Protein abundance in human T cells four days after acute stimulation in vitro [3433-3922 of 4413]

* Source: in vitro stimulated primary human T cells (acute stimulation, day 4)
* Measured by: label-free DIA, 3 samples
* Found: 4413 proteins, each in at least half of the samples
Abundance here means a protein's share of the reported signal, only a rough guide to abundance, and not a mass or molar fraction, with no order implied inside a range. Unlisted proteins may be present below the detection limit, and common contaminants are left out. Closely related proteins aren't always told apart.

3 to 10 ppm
Short-chain specific acyl-CoA dehydrogenase, mitochondrial (ACADS); Acyl-CoA-binding domain-containing protein 6 (ACBD6); Afadin (AFDN); A-kinase anchor protein 11 (AKAP11); RAC-beta serine/threonine-protein kinase (AKT2); Alpha-1,3/1,6-mannosyltransferase ALG2 (ALG2); Nucleic acid dioxygenase ALKBH1 (ALKBH1); DNA dC->dU-editing enzyme APOBEC-3F (APOBEC3F); Plasma membrane calcium-transporting ATPase 3 (ATP2B3); V-type proton ATPase 116 kDa subunit a 2 (ATP6V0A2); Serine/threonine-protein kinase ATR (ATR); Lipid droplet-regulating VLDL assembly factor AUP1 (AUP1); Galactosylgalactosylxylosylprotein 3-beta-glucuronosyltransferase 3 (B3GAT3); Beta-1,4-galactosyltransferase 1 (B4GALT1); Dehydrogenase/reductase SDR family member 6 (BDH2); Caspase-4 (CASP4); E3 ubiquitin-protein ligase Hakai (CBLL1); Coiled-coil domain-containing protein 86 (CCDC86); Cyclin-H (CCNH).
Centrosomal protein of 170 kDa (CEP170); Protein CMSS1 (CMSS1); Atypical kinase COQ8A, mitochondrial (COQ8A); Cytochrome c oxidase subunit 5B, mitochondrial (COX5B); Cytoplasmic tRNA 2-thiolation protein 1 (CTU1); Cytoplasmic tRNA 2-thiolation protein 2 (CTU2); Pre-mRNA-splicing factor CWC22 homolog (CWC22); Cytohesin-1 (CYTH1); DDB1- and CUL4-associated factor 11 (DCAF11); DDB1- and CUL4-associated factor 8 (DCAF8); ATP-dependent RNA helicase DDX19B (DDX19B); DENN domain-containing protein 1C (DENND1C); Probable ATP-dependent RNA helicase DHX37 (DHX37); Zinc finger protein ubi-d4 (DPF2); Dihydropyrimidine dehydrogenase [NADP(+)] (DPYD); Evolutionarily conserved signaling intermediate in Toll pathway, mitochondrial (ECSIT); RNA polymerase II elongation factor ELL (ELL); Elongator complex protein 6 (ELP6); Bis(5'-adenosyl)-triphosphatase ENPP4 (ENPP4).
E1A-binding protein p400 (EP400); Endoplasmic reticulum lectin 1 (ERLEC1); Folliculin (FLCN); Glutamine amidotransferase-like class 1 domain-containing protein 3, mitochondrial (GATD3); Intron Large complex component GCFC2 (GCFC2); Beta-galactosidase (GLB1); Guanine nucleotide-binding protein subunit alpha-15 (GNA15); Dihydroxyacetone phosphate acyltransferase (GNPAT); Histone H2AX (H2AX); HAUS augmin-like complex subunit 5 (HAUS5); 5'-deoxynucleotidase HDDC2 (HDDC2); 3-hydroxyisobutyrate dehydrogenase, mitochondrial (HIBADH); Huntingtin-interacting protein 1-related protein (HIP1R); 15-hydroxyprostaglandin dehydrogenase [NAD(+)] (HPGD); Zinc finger protein Aiolos (IKZF3); Type II inositol 1,4,5-trisphosphate 5-phosphatase (INPP5B); Integrator complex subunit 9 (INTS9); Protein KRI1 homolog (KRI1); Ragulator complex protein LAMTOR3 (LAMTOR3).
La-related protein 4B (LARP4B); Lipoma-preferred partner (LPP); Dual specificity mitogen-activated protein kinase kinase 4 (MAP2K4); Dual specificity mitogen-activated protein kinase kinase 7 (MAP2K7); Germinal-center associated nuclear protein (MCM3AP); Mediator of RNA polymerase II transcription subunit 30 (MED30); Protein MIS12 homolog (MIS12); NEDD4-binding protein 1 (N4BP1); Neutrophil cytosol factor 2 (NCF2); Nuclear receptor coactivator 3 (NCOA3); NACHT, LRR and PYD domains-containing protein 1 (NLRP1); H/ACA ribonucleoprotein complex subunit 3 (NOP10); 5'-nucleotidase domain-containing protein 2 (NT5DC2); Cytosolic Fe-S cluster assembly factor NUBP1 (NUBP1); Bis(5'-nucleosyl)-tetraphosphatase [asymmetrical] (NUDT2); Origin recognition complex subunit 4 (ORC4); Peptide deformylase, mitochondrial (PDF); [Pyruvate dehydrogenase (acetyl-transferring)] kinase isozyme 1, mitochondrial (PDK1); Phosphatidylinositol-binding clathrin assembly protein (PICALM).
PMS1 protein homolog 1 (PMS1); DNA-directed RNA polymerase III subunit RPC4 (POLR3D); DNA-directed RNA polymerase III subunit RPC6 (POLR3F); Pre-mRNA-processing factor 39 (PRPF39); Rab GTPase-activating protein 1 (RABGAP1); Ras-related protein Rap-2b (RAP2B); RNA-binding protein 15 (RBM15); RNA ligase 1 (RLIG1); E3 ubiquitin-protein transferase RMND5A (RMND5A); Ribonuclease P protein subunit p30 (RPP30); RUS family member 1 (RUSF1); SR-related and CTD-associated factor 8 (SCAF8); SH3KBP1-binding protein 1 (SHKBP1); NAD-dependent protein deacetylase sirtuin-2 (SIRT2); SWI/SNF-related matrix-associated actin-dependent regulator of chromatin subfamily B member 1 (SMARCB1); Nonsense-mediated mRNA decay factor SMG7 (SMG7); Sperm-associated antigen 1 (SPAG1); Signal peptide peptidase-like 2A (SPPL2A); Serine racemase (SRR).
Synergin gamma (SYNRG); tRNA (guanosine(18)-2'-O)-methyltransferase TARBP1 (TARBP1); Tubulin-specific chaperone C (TBCC); Telomeric repeat-binding factor 2 (TERF2); Testis-expressed protein 10 (TEX10); Alpha-globin transcription factor CP2 (TFCP2); Tuftelin-interacting protein 11 (TFIP11); Threonine synthase-like 1 (THNSL1); Cell cycle control protein 50A (TMEM30A); Mitochondrial import receptor subunit TOM7 homolog (TOMM7); TRAF-type zinc finger domain-containing protein 1 (TRAFD1); Trafficking protein particle complex subunit 4 (TRAPPC4); Ubiquitin carboxyl-terminal hydrolase 48 (USP48); rRNA-processing protein UTP23 homolog (UTP23); Vacuolar protein sorting-associated protein 11 homolog (VPS11); Vacuolar protein sorting-associated protein 26C (VPS26C); pre-mRNA 3' end processing protein WDR33 (WDR33); WD repeat-containing protein 48 (WDR48); Telomerase Cajal body protein 1 (WRAP53).
Probable ribonuclease ZC3H12D (ZC3H12D); Zinc finger CCHC domain-containing protein 3 (ZCCHC3).

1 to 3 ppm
Lysophosphatidylserine lipase ABHD12 (ABHD12); ABI gene family member 3 (ABI3); Activator of basal transcription 1 (ABT1); Acyl-CoA-binding domain-containing protein 5 (ACBD5); Medium-chain acyl-CoA ligase ACSF2, mitochondrial (ACSF2); Acetyl-coenzyme A synthetase, cytoplasmic (ACSS2); Adenosine deaminase 2 (ADA2); Acireductone dioxygenase (ADI1); ATPase family gene 2 protein homolog B (AFG2B); Axin interactor, dorsalization-associated protein (AIDA); Adenylate kinase 4, mitochondrial (AK4); A-kinase anchor protein 12 (AKAP12); A-kinase anchor protein 8 (AKAP8); RAC-alpha serine/threonine-protein kinase (AKT1); Chitobiosyldiphosphodolichol beta-mannosyltransferase (ALG1); E3 ubiquitin-protein ligase AMFR (AMFR); AP-4 complex subunit mu-1 (AP4M1); Apolipoprotein B receptor (APOBR); Brefeldin A-inhibited guanine nucleotide-exchange protein 2 (ARFGEF2); AT-rich interactive domain-containing protein 4B (ARID4B); Protein ARK2N (ARK2N); ADP-ribosylation factor-like protein 8A (ARL8A); Aryl hydrocarbon receptor nuclear translocator (ARNT); ASNSD1 upstream open reading frame protein (ASDURF); Cyclic AMP-dependent transcription factor ATF-7 (ATF7); Autophagy-related protein 9A (ATG9A); Sarcoplasmic/endoplasmic reticulum calcium ATPase 1 (ATP2A1).
Barrier-to-autointegration factor (BANF1); Brain acid soluble protein 1 (BASP1); 2-oxoisovalerate dehydrogenase subunit beta, mitochondrial (BCKDHB); B-cell lymphoma/leukemia 10 (BCL10); Apoptosis regulator Bcl-2 (BCL2); Golgi-resident adenosine 3',5'-bisphosphate 3'-phosphatase (BPNT2); Bromodomain-containing protein 4 (BRD4); B- and T-lymphocyte attenuator (BTLA); Phospholipid transfer protein C2CD2L (C2CD2L); C2 domain-containing protein 5 (C2CD5); Calcium/calmodulin-dependent protein kinase type 1 (CAMK1); Caspase-10 (CASP10); Caspase-2 (CASP2); Coiled-coil and C2 domain-containing protein 1B (CC2D1B); Coiled-coil domain-containing protein 93 (CCDC93); G2/mitotic-specific cyclin-B2 (CCNB2); SLAM family member 5 (CD84); Cell division cycle protein 23 homolog (CDC23); Cell division cycle protein 27 homolog (CDC27); Pre-mRNA-processing factor 17 (CDC40); Cell division cycle-associated protein 2 (CDCA2); Cyclin-dependent kinase 13 (CDK13); CCAAT/enhancer-binding protein zeta (CEBPZ); Centrin-2 (CETN2); Centrin-3 (CETN3); Glutathione-specific gamma-glutamylcyclotransferase 2 (CHAC2); Chromosome alignment-maintaining phosphoprotein 1 (CHAMP1).
Chitinase domain-containing protein 1 (CHID1); Charged multivesicular body protein 7 (CHMP7); Calcineurin B homologous protein 1 (CHP1); Protein CLEC16A (CLEC16A); CNK3/IPCEF1 fusion protein (CNK3/IPCEF1); Cytochrome c oxidase assembly factor 3 homolog, mitochondrial (COA3); Conserved oligomeric Golgi complex subunit 2 (COG2); Conserved oligomeric Golgi complex subunit 3 (COG3); COMM domain-containing protein 4 (COMMD4); Cleavage and polyadenylation specificity factor subunit 4 (CPSF4); Transcriptional repressor CTCF (CTCF); CTP synthase 2 (CTPS2); Pro-cathepsin H (CTSH); C-X-C chemokine receptor type 3 (CXCR3); NADH-cytochrome b5 reductase 1 (CYB5R1); Ubiquitin carboxyl-terminal hydrolase CYLD (CYLD); Cytochrome P450 20A1 (CYP20A1); Death domain-associated protein 6 (DAXX); Dephospho-CoA kinase domain-containing protein (DCAKD); DET1- and DDB1-associated protein 1 (DDA1); Putative ATP-dependent DNA helicase DDX11-like protein 8 (DDX11L8); Probable ATP-dependent RNA helicase DDX49 (DDX49); Probable ATP-dependent RNA helicase DDX59 (DDX59); Sphingolipid delta(4)-desaturase DES1 (DEGS1); Dehydrogenase/reductase SDR family member 1 (DHRS1); ATP-dependent RNA helicase DHX29 (DHX29); ATP-dependent RNA helicase DHX8 (DHX8).
Protein diaphanous homolog 3 (DIAPH3); DIS3-like exonuclease 1 (DIS3L); Disks large homolog 1 (DLG1); DnaJ homolog subfamily B member 2 (DNAJB2); Deoxyribonuclease-2-alpha (DNASE2); Docking protein 1 (DOK1); Dual specificity tyrosine-phosphorylation-regulated kinase 1A (DYRK1A); Enoyl-CoA delta isomerase 1, mitochondrial (ECI1); Mitochondrial enolase superfamily member 1 (ENOSF1); Epsin-1 (EPN1); Glutamate-rich protein 1 (ERICH1); Electron transfer flavoprotein-ubiquinone oxidoreductase, mitochondrial (ETFDH); Ethanolamine kinase 1 (ETNK1); Protein EVI2B (EVI2B); Exonuclease 3'-5' domain-containing protein 2 (EXD2); Exocyst complex component 6 (EXOC6); Nuclease EXOG, mitochondrial (EXOG); Protein FAM118A (FAM118A); Protein FAM118B (FAM118B); F-box only protein 3 (FBXO3); Lysosomal alpha-glucosidase (GAA); Polypeptide N-acetylgalactosaminyltransferase 1 (GALNT1); Lysosomal acid glucosylceramidase (GBA1); Glutamate--cysteine ligase catalytic subunit (GCLC); FAD-linked sulfhydryl oxidase ALR (GFER); Glutamine--fructose-6-phosphate aminotransferase [isomerizing] 2 (GFPT2); ADP-ribosylation factor-binding protein GGA2 (GGA2).
Putative glutathione hydrolase 3 proenzyme (GGT3P); Glycolipid transfer protein (GLTP); Guanine nucleotide-binding protein subunit beta-like protein 1 (GNB1L); Golgi integral membrane protein 4 (GOLIM4); Golgi SNAP receptor complex member 2 (GOSR2); Glycerol-3-phosphate dehydrogenase 1-like protein (GPD1L); Glutathione peroxidase 7 (GPX7); Progranulin (GRN); General transcription factor IIE subunit 1 (GTF2E1); Translation factor GUF1, mitochondrial (GUF1); HAUS augmin-like complex subunit 1 (HAUS1); Histone deacetylase 3 (HDAC3); HEAT repeat-containing protein 6 (HEATR6); HLA class II histocompatibility antigen, DP beta 1 chain (HLA-DPB1); HCLS1-binding protein 3 (HS1BP3); Estradiol 17-beta-dehydrogenase 11 (HSD17B11); Interferon gamma (IFNG); DNA-binding protein Ikaros (IKZF1); U3 small nucleolar ribonucleoprotein protein IMP3 (IMP3); Inositol polyphosphate 5-phosphatase K (INPP5K); Phosphatidylinositol 3,4,5-trisphosphate 5-phosphatase 2 (INPPL1); Integrator complex subunit 1 (INTS1); Integrator complex subunit 2 (INTS2); Importin-13 (IPO13); Iron-responsive element-binding protein 2 (IREB2); Interferon regulatory factor 8 (IRF8); Ubiquitin-like protein ISG15 (ISG15).
Integrin alpha-5 (ITGA5); E3 ubiquitin-protein ligase KCMF1 (KCMF1); Lysine-specific demethylase 5C (KDM5C); Lysine-specific demethylase 6A (KDM6A); Alpha-ketoglutarate dehydrogenase component 4 (KGD4); Uncharacterized protein KIAA2013 (KIAA2013); Kinesin-like protein KIF16B (KIF16B); Kinesin-like protein KIF21B (KIF21B); Kinesin-like protein KIF3B (KIF3B); Krueppel-like factor 13 (KLF13); Kinase suppressor of Ras 1 (KSR1); Leukocyte receptor cluster member 8 (LENG8); Lipoyl synthase, mitochondrial (LIAS); Lon protease homolog 2, peroxisomal (LONP2); Leucine-rich repeat flightless-interacting protein 2 (LRRFIP2); Lymphocyte antigen 75 (LY75); ADP-ribose glycohydrolase MACROD1 (MACROD1); Mitogen-activated protein kinase kinase kinase 1 (MAP3K1); Mitogen-activated protein kinase kinase kinase 7 (MAP3K7); Mitogen-activated protein kinase kinase kinase kinase 5 (MAP4K5); Mitogen-activated protein kinase 13 (MAPK13); Mitogen-activated protein kinase 8 (MAPK8); Mitogen-activated protein kinase 9 (MAPK9); MAP kinase-activated protein kinase 2 (MAPKAPK2); Methyl-CpG-binding domain protein 3 (MBD3); Mapk-regulated corepressor-interacting protein 1 (MCRIP1); Methyl-CpG-binding protein 2 (MECP2).
Mediator of RNA polymerase II transcription subunit 1 (MED1); Mediator of RNA polymerase II transcription subunit 14 (MED14); Mediator of RNA polymerase II transcription subunit 16 (MED16); Mediator of RNA polymerase II transcription subunit 24 (MED24); Alpha-1,6-mannosyl-glycoprotein 2-beta-N-acetylglucosaminyltransferase (MGAT2); Mitochondrial genome maintenance exonuclease 1 (MGME1); [F-actin]-monooxygenase MICAL2 (MICAL2); MIF4G domain-containing protein (MIF4GD); MIT domain-containing protein 1 (MITD1); DNA mismatch repair protein Mlh1 (MLH1); Mixed lineage kinase domain-like protein (MLKL); Meiotic nuclear division protein 1 homolog (MND1); Mpv17-like protein 2 (MPV17L2); Large ribosomal subunit protein bL27m (MRPL27); Large ribosomal subunit protein uL3m (MRPL3); Large ribosomal subunit protein mL49 (MRPL49); Small ribosomal subunit protein uS10m (MRPS10); Transcription termination factor 3, mitochondrial (MTERF3); Myotubularin (MTM1); Myotubularin-related protein 9 (MTMR9); Myeloid-associated differentiation marker (MYADM); Myosin-11 (MYH11); Mitotic-spindle organizing protein 2B (MZT2B); SOSS complex subunit B1 (NABP2); NBAS subunit of NRZ tethering complex (NBAS); Condensin-2 complex subunit H2 (NCAPH2); Neutral cholesterol ester hydrolase 1 (NCEH1).
Nucleoporin NDC1 (NDC1); NADPH-dependent diflavin oxidoreductase 1 (NDOR1); Cytochrome c oxidase subunit NDUFA4 (NDUFA4); NADH dehydrogenase [ubiquinone] 1 alpha subcomplex subunit 7 (NDUFA7); Non-homologous end-joining factor 1 (NHEJ1); NHL repeat-containing protein 3 (NHLRC3); Nipped-B-like protein (NIPBL); Polynucleotide 5'-hydroxyl-kinase NOL9 (NOL9); GATOR1 complex protein NPRL3 (NPRL3); Non-structural maintenance of chromosomes element 1 homolog (NSMCE1); NEDD8 ultimate buster 1 (NUB1); Acyl-coenzyme A diphosphatase NUDT19 (NUDT19); Diphosphoinositol polyphosphate phosphohydrolase 1 (NUDT3); Protein numb homolog (NUMB); Origin recognition complex subunit 2 (ORC2); Origin recognition complex subunit 5 (ORC5); Protein OS-9 (OS9); Esterase OVCA2 (OVCA2); Mitochondrial inner membrane protein OXA1L (OXA1L); Mitochondrial import inner membrane translocase subunit TIM16 (PAM16); Poly(A) polymerase gamma (PAPOLG); Poly(ADP-ribose) glycohydrolase (PARG); Protein mono-ADP-ribosyltransferase PARP9 (PARP9); PAX3- and PAX7-binding protein 1 (PAXBP1); Protein PAXX (PAXX); Pre-mRNA cleavage complex 2 protein Pcf11 (PCF11); Prenylcysteine oxidase 1 (PCYOX1).
PDZ and LIM domain protein 5 (PDLIM5); [Pyruvate dehydrogenase [acetyl-transferring]]-phosphatase 1, mitochondrial (PDP1); Geranylgeranyl transferase type-1 subunit beta (PGGT1B); Membrane-associated progesterone receptor component 1 (PGRMC1); Phosphorylase b kinase regulatory subunit beta (PHKB); GPI-anchor transamidase (PIGK); 1-phosphatidylinositol 3-phosphate 5-kinase (PIKFYVE); Phosphatidylinositol 5-phosphate 4-kinase type-2 beta (PIP4K2B); Pirin (PIR); Putative phospholipase B-like 2 (PLBD2); Phospholipid phosphatase 1 (PLPP1); Phospholipid scramblase 3 (PLSCR3); Protein O-glucosyltransferase 3 (POGLUT3); Liprin-alpha-1 (PPFIA1); Liprin-beta-1 (PPFIBP1); Protein phosphatase 1F (PPM1F); Protoporphyrinogen oxidase (PPOX); cAMP-dependent protein kinase catalytic subunit alpha (PRKACA); Protein kinase C iota type (PRKCI); Mitochondrial ribonuclease P catalytic subunit (PRORP); Proline-rich protein 11 (PRR11); Homologous-pairing protein 2 homolog (PSMC3IP); Pentatricopeptide repeat-containing protein 1, mitochondrial (PTCD1); Phosphatidylglycerophosphatase and protein-tyrosine phosphatase 1 (PTPMT1); Uncharacterized protein FLJ45252 (Q6ZSR9); Glutamyl-tRNA(Gln) amidotransferase subunit A, mitochondrial (QRSL1); Ras-related protein Rab-1B (RAB1B).
Ras-related protein Rab-5B (RAB5B); Rac GTPase-activating protein 1 (RACGAP1); DNA repair protein RAD51 homolog 1 (RAD51); Ran-binding protein 10 (RANBP10); Ras GTPase-activating protein 3 (RASA3); RAS guanyl-releasing protein 2 (RASGRP2); RanBP-type and C3HC4-type zinc finger-containing protein 1 (RBCK1); RNA-binding protein 33 (RBM33); RNA-binding protein 7 (RBM7); CAAX prenyl protease 2 (RCE1); Reticulocalbin-2 (RCN2); Transcription factor RelB (RELB); All-trans-retinol 13,14-reductase (RETSAT); Rho-related GTP-binding protein RhoH (RHOH); Rho-related GTP-binding protein RhoQ (RHOQ); Ras and Rab interactor 3 (RIN3); Ras and Rab interactor-like protein (RINL); Ribosomal oxygenase 1 (RIOX1); E3 ubiquitin-protein ligase RING2 (RNF2); E3 ubiquitin-protein ligase RNF25 (RNF25); E3 ubiquitin-protein ligase RNF31 (RNF31); Replication protein A 14 kDa subunit (RPA3); Ribosome production factor 2 homolog (RPF2); Regulation of nuclear pre-mRNA domain-containing protein 2 (RPRD2); Small ribosomal subunit protein eS4, Y isoform 2 (RPS4Y2); Ras-related GTP-binding protein C (RRAGC); RRP15-like protein (RRP15).
Ribosomal RNA-processing protein 7 homolog A (RRP7A); Ribosome biogenesis regulatory protein homolog (RRS1); Sphingosine 1-phosphate receptor 4 (S1PR4); Sterile alpha motif domain-containing protein 1 (SAMD1); Sterile alpha motif domain-containing protein 9 (SAMD9); Succinate dehydrogenase cytochrome b560 subunit, mitochondrial (SDHC); Protein adenylyltransferase SelO, mitochondrial (SELENOO); Septin-8 (SEPTIN8); Splicing factor 3B subunit 4 (SF3B4); 14-3-3 protein sigma (SFN); Splicing factor, suppressor of white-apricot homolog (SFSWAP); Sphingosine-1-phosphate lyase 1 (SGPL1); Src kinase-associated phosphoprotein 2 (SKAP2); ADP/ATP translocase 1 (SLC25A4); Solute carrier family 35 member E1 (SLC35E1); Choline transporter-like protein 2 (SLC44A2); Anion exchange protein 2 (SLC4A2); Sodium/myo-inositol cotransporter (SLC5A3); Sarcolemmal membrane-associated protein (SLMAP); Histone-lysine N-methyltransferase SMYD3 (SMYD3); Smad nuclear-interacting protein 1 (SNIP1); Sorting nexin-18 (SNX18); Sorting nexin-20 (SNX20); Superoxide dismutase [Mn], mitochondrial (SOD2); Spermatogenesis-associated serine-rich protein 2 (SPATS2); Serine/arginine-rich splicing factor 10 (SRSF10); Cohesin subunit SA-1 (STAG1).
STAM-binding protein (STAMBP); AMSH-like protease (STAMBPL1); Stromal interaction molecule 2 (STIM2); Syntaxin-10 (STX10); Syntaxin-16 (STX16); Syntaxin-5 (STX5); Syntaxin-8 (STX8); Syntaxin-binding protein 5 (STXBP5); Polycomb protein SUZ12 (SUZ12); TGF-beta-activated kinase 1 and MAP3K7-binding protein 2 (TAB2); Transforming acidic coiled-coil-containing protein 2 (TACC2); Transport and Golgi organization protein 6 homolog (TANGO6); RISC-loading complex subunit TARBP2 (TARBP2); Threonine--tRNA ligase 2, cytoplasmic (TARS3); T-box transcription factor TBX21 (TBX21); Terminal nucleotidyltransferase 4B (TENT4B); Testis-expressed protein 264 (TEX264); Testis-expressed protein 30 (TEX30); THAP domain-containing protein 11 (THAP11); Acyl-coenzyme A thioesterase THEM4 (THEM4); Transmembrane emp24 domain-containing protein 3 (TMED3); Transmembrane protein 14C (TMEM14C); Tumor necrosis factor ligand superfamily member 4 (TNFSF4); TRAF2 and NCK-interacting protein kinase (TNIK); Toll-interacting protein (TOLLIP); Torsin-3A (TOR3A); TP53-binding protein 1 (TP53BP1).
Trafficking protein particle complex subunit 11 (TRAPPC11); T-cell receptor-associated transmembrane adapter 1 (TRAT1); Transcription intermediary factor 1-alpha (TRIM24); E3 ubiquitin-protein ligase TRIM65 (TRIM65); Thyroid receptor-interacting protein 11 (TRIP11); Activating signal cointegrator 1 (TRIP4); Thyroid receptor-interacting protein 6 (TRIP6); tRNA (guanine(10)-N(2))-methyltransferase TRMT11 (TRMT11); tRNA 2'-phosphotransferase 1 (TRPT1); tRNA-splicing endonuclease subunit Sen54 (TSEN54); 18S rRNA aminocarboxypropyltransferase (TSR3); Tetratricopeptide repeat protein 5 (TTC5); Transcription termination factor 1 (TTF1); Transcription termination factor 2 (TTF2); TELO2-interacting protein 2 (TTI2); Terminal uridylyltransferase 7 (TUT7); Peroxisomal leader peptide-processing protease (TYSND1); Ubiquitin-associated domain-containing protein 2 (UBAC2); Ubiquitin-conjugating enzyme E2 Z (UBE2Z); E3 ubiquitin-protein ligase UBR1 (UBR1); Nucleolar transcription factor 1 (UBTF); Ubiquitin-fold modifier-conjugating enzyme 1 (UFC1); Uracil-DNA glycosylase (UNG); Regulator of nonsense transcripts 3B (UPF3B); Ubiquinol-cytochrome c reductase complex assembly factor 2 (UQCC2); Cytochrome b-c1 complex subunit 7 (UQCRB); Vesicle transport protein USE1 (USE1).
Ubiquitin carboxyl-terminal hydrolase 16 (USP16); Ubiquitin carboxyl-terminal hydrolase 9Y (USP9Y); U3 small nucleolar RNA-associated protein 14 homolog A (UTP14A); Protein UXT (UXT); Protein VAC14 homolog (VAC14); Vesicle-associated membrane protein 2 (VAMP2); Protein virilizer homolog (VIRMA); VPS35 endosomal protein-sorting factor-like (VPS35L); Vam6/Vps39-like protein (VPS39); Vacuolar protein sorting-associated protein 53 homolog (VPS53); Putative WAS protein family homolog 3 (WASH3P); WD repeat and FYVE domain-containing protein 1 (WDFY1); WD repeat-containing protein 37 (WDR37); WD and tetratricopeptide repeats protein 1 (WDTC1); Protein YIPF3 (YIPF3); Zinc finger and BTB domain-containing protein 32 (ZBTB32); Zinc finger CCCH domain-containing protein 11A (ZC3H11A); Zinc finger CCCH domain-containing protein 13 (ZC3H13); Zinc finger C3H1 domain-containing protein (ZFC3H1); Zinc finger CCCH-type with G patch domain-containing protein (ZGPAT); Zinc finger protein 330 (ZNF330); Zinc finger protein 609 (ZNF609); NFX1-type zinc finger-containing protein 1 (ZNFX1).